Aedes aegypti 5564078 (Uncharacterized protein)

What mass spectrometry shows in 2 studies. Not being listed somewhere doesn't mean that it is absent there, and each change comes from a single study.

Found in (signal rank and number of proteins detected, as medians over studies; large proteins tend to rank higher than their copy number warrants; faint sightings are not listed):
* testis (Aedes aegypti with Wolbachia pipientis)	rank 900 of 2400 (1 study)
* midgut	rank 1800 of 2900 (1 study)

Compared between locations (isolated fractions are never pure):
* Aedes aegypti; early embryo vs testis: quantified only in testis (n=3)